**Vitamins, cofactors and amines in Prochlorococcus marinus MED4 cultures 12 hours after high-dose P-SSP7 phage infection**

Non-axenic Prochlorococcus MED4 cultures, with their associated heterotrophic bacteria, were inoculated with the T7-like lytic cyanophage P-SSP7 at about 0.7 viruses per host cell and filtered 12 hours later. A targeted reversed-phase panel measured B vitamins, cofactor precursors and a few amino acids and amines.

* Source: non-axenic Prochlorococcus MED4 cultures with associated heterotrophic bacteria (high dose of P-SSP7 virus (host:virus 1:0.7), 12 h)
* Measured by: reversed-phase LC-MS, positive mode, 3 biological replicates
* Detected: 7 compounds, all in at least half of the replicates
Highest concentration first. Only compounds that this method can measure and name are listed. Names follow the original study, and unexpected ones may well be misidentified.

S-Adenosylmethionine; Xanthine; S-Adenosylhomocysteine; Agmatine; Pyridoxal; Desthiobiotin; Pyridoxine.

S-adenosylmethionine tops the panel, and the purine breakdown product xanthine ranks second, just above S-adenosylhomocysteine. Associated heterotrophic bacteria in these non-axenic cultures may contribute to the signal.